# Os05g0218400, non-specific serine/threonine protein kinase in Oryza sativa

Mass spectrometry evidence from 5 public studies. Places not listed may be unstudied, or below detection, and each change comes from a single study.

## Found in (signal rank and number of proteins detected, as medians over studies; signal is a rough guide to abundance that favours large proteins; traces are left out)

* shoot — #700 of 4300 (1 study)
* shoot (Oryza sativa with Rhizoctonia solani) — #740 of 4300 (1 study)
* leaf — #2300 of 7500 (3 studies, 2100 to 2900)
* seedling — #2500 of 4200 (1 study)
* seed — #4100 of 6000 (1 study)

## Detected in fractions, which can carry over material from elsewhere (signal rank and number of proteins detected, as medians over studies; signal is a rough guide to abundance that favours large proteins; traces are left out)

* shoot, extracellular vesicles — #300 of 3900 (1 study)
* shoot, extracellular vesicles (Oryza sativa with Rhizoctonia solani) — #370 of 3300 (1 study)

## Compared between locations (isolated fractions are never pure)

* seed vs leaf — Oryza sativa — 2.1× lower (n=3)